# STR4 (Rhodanese-like domain-containing protein 4, chloroplastic) in Arabidopsis thaliana

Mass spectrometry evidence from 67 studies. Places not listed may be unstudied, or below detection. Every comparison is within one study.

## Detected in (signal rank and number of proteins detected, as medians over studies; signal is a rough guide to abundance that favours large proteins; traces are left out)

  shoot  #260 of 4100 (6 studies, 100 to 520)
  leaf  #220 of 2100 (15 studies, middle half 160 to 310)
  rosette  #290 of 3800 (3 studies, 260 to 370)
  whole plant  #400 of 4500 (4 studies, 280 to 2800)
  seedling  #400 of 3800 (20 studies, middle half 260 to 750)
  seedling (Arabidopsis thaliana with Actinacidiphila cocklensis)  #350 of 2400 (1 study)
  seedling (Arabidopsis thaliana with Actinacidiphila bryophytorum)  #370 of 2400 (1 study)
  seed  #740 of 7800 (1 study)
  leaf epidermis (Arabidopsis thaliana with Fusarium graminearum)  #520 of 3600 (1 study)
  leaf epidermis  #540 of 3700 (1 study)
  dry seed  #710 of 2800 (1 study)
  cell suspension culture  #1200 of 4800 (1 study)
  cultured cells  #1100 of 3100 (2 studies, 1000 to 1100)
  root  #2700 of 5700 (2 studies, 2200 to 3100)

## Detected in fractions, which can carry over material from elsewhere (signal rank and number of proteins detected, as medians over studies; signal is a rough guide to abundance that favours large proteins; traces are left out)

  leaf, thylakoid BN-PAGE band 1  #11 of 460 (1 study)
  leaf, thylakoid BN-PAGE band 2  #18 of 440 (1 study)
  chloroplasts  #48 of 2000 (2 studies, 43 to 54)
  shoot, thylakoids  #66 of 2600 (1 study)
  leaf, thylakoid membranes  #59 of 1100 (3 studies, 56 to 74)
  leaf, thylakoid BN-PAGE band 3  #42 of 380 (1 study)
  thylakoid, stroma lamellae  #51 of 410 (1 study)
  leaf, chloroplasts  #140 of 1400 (1 study)
  thylakoid, grana  #70 of 240 (1 study)
  seed, polysomes  #360 of 5300 (1 study)
  leaf, membranes  #200 of 1500 (1 study)
  seed, monosomes  #840 of 6300 (1 study)
  leaf, cell wall  #660 of 2300 (1 study)

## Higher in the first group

  Cvi-0 vs Col-0, imbibed seeds, polysomal fraction [seeds of Arabidopsis thaliana accession Cvi-0 vs seeds of Arabidopsis thaliana accession Col-0]: 2x (n=3)
  24 h white light vs 0 h (etiolated) [whole seedlings of Arabidopsis thaliana Col-0 grown 3 days in the dark]: 2.3x (n=3)
  48 h white light vs 0 h (etiolated) [whole seedlings of Arabidopsis thaliana Col-0 grown 3 days in the dark]: 3.4x (n=3)
  72 h white light vs 0 h (etiolated) [whole seedlings of Arabidopsis thaliana Col-0 grown 3 days in the dark]: 4.6x (n=3)
  96 h white light vs 0 h (etiolated) [whole seedlings of Arabidopsis thaliana Col-0 grown 3 days in the dark]: 5x (n=3)
  light-grown vs dark-grown [Arabidopsis thaliana cell suspension cultures]: 3.3x (n=4)

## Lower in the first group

  phosphate vs phosphate-starved [Arabidopsis thaliana suspension cell cultures]: 2.3x (n=4)
  phosphate vs phosphite [Arabidopsis thaliana suspension cell cultures]: 1.8x (n=4)
  imbibed (48 h) vs freshly harvested seeds, polysomal fraction [seeds of Arabidopsis thaliana accession Col-0]: 3.2x (n=3)
  gun1-101 clpc1 double mutant (20 days) vs wild type (11 days) [seedlings of Arabidopsis thaliana Col-0]: 2x (n=3)
  bpg2 mutant with heterozygous uS10c deletion vs wild type [3-day-old Arabidopsis thaliana seedlings]: 2.8x (n=3)
  150 mM NaCl for 2 days vs untreated, in Col-0 [seedlings of Arabidopsis thaliana Col-0]: 2.2x (n=3)
  lincomycin vs untreated, in Col-0 [6-day-old Arabidopsis thaliana Col-0 seedlings]: 69x (n=3)
  lincomycin vs untreated, in gun1-102 mutant [6-day-old Arabidopsis thaliana gun1-102 mutant seedlings]: 47x (n=3)
  var1-1 mutant vs wild type, under cold stress at 12 °C [whole Arabidopsis thaliana plants]: 2.6x (n=3)
  carbon starvation vs control with carbon, in atg5 knockout [Arabidopsis thaliana plants]: 1.6x (n=4)
  carbon starvation vs control with carbon, in atg7 knockout [Arabidopsis thaliana plants]: 2x (n=4)
  carbon starvation vs control with carbon, in atg8 nine-gene mutant [Arabidopsis thaliana plants]: 3.7x (n=4)
  nitrogen starvation vs control with nitrogen, in atg8 nine-gene mutant [Arabidopsis thaliana plants]: 1.8x (n=4)

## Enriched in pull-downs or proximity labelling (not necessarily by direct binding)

  YFP-PAD4 pull-down vs YFP alone [GFP-trap pull-downs from rosette leaves of Arabidopsis thaliana 6 h after Pf0-1 avrRps4 infiltration]: 3.6x (n=4)
  SAG101-YFP pull-down vs YFP alone [GFP-trap pull-downs from rosette leaves of Arabidopsis thaliana 6 h after Pf0-1 avrRps4 infiltration]: 3x (n=4)
  SWP73B-YFP pull-down vs YFP-only control [anti-GFP pull-downs from three-week-old Arabidopsis thaliana plants]: 6.7x (n=6)
  SWI3D-YFP pull-down vs YFP-only control [anti-GFP pull-downs from three-week-old Arabidopsis thaliana plants]: 2x (n=3)
  AtMC3-GFP pull-down vs wild-type (no GFP) pull-down, both well-watered [anti-GFP pull-downs from 3-week-old Arabidopsis thaliana plants]: 3x (n=4)